## Toxoplasma gondii Putative calcium binding protein (TGGT1_229480)

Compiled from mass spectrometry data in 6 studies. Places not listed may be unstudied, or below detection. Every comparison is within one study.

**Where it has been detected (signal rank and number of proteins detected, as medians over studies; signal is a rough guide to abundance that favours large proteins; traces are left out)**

- cultured cells; no. 64 of 2600 (1 study)
- tachyzoites; no. 83 of 4400 (3 studies, 48 to 90)

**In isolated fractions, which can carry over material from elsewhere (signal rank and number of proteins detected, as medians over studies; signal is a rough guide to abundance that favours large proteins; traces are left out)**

- tachyzoites, cytoskeleton; no. 280 of 980 (1 study)

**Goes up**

- cultured human cells | Toxoplasma gondii infection vs uninfected | quantified only in infected (n=6)